non-specific serine/threonine protein kinase (ck2a1), Danio rerio

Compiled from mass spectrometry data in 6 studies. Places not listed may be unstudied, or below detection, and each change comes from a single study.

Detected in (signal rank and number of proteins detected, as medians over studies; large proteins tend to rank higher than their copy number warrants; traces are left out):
  embryo [no. 570 of 4600 (2 studies, 300 to 840)]
  PAC2 cells [no. 860 of 6400 (1 study)]
  larva [no. 830 of 3700 (2 studies, 760 to 900)]
  liver [no. 3100 of 5200 (1 study)]